## CCT6A (Chaperonin containing TCP1 subunit 6A) in Macaca fascicularis [A0A2K5U1N8]

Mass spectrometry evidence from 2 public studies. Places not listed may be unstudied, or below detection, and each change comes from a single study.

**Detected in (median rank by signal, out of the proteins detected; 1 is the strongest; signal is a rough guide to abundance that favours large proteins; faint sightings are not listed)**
  cerebral cortex [rank 280 of 5300 (1 study)]
  spinal cord [rank 300 of 5200 (1 study)]

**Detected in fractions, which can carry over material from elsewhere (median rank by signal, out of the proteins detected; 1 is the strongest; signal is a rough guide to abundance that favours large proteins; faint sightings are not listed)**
  cerebral cortex, synaptosomes [rank 530 of 7900 (1 study)]